**argE Acetylornithine deacetylase in Pseudomonas putida [Q88CJ5]**

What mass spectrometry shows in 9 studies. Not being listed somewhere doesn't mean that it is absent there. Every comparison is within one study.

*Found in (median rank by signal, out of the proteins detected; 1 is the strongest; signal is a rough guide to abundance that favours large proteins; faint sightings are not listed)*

- cultured cells; no. 1300 of 2100 (8 studies, middle half 1100 to 1500)

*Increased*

- gacA deletion vs parent strain, in engineered Pseudomonas putida KT2440 strain 2162 cells: 2.2-fold (n=4)
- CRISPRi PP_0751+PP_4191 vs control strain, in Pseudomonas putida KT2440 CRISPRi strains engineered for isoprenol production: 2.3-fold (n=3)
- 0.2 mM NaF vs no NaF in crcB deletion, in Pseudomonas putida KT2440 cells in early exponential growth: 1.6-fold (n=3)

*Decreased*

- p-coumarate added to D-alanine and L-malate vs D-alanine and L-malate alone, in engineered Pseudomonas putida KT2440 strain grown in M9 minimal medium: 1.7-fold (n=3)
- isoprenol vs no isoprenol, in Pseudomonas putida KT2440 strain HGL0638 cultured in M9 glucose medium: 1.8-fold (n=3)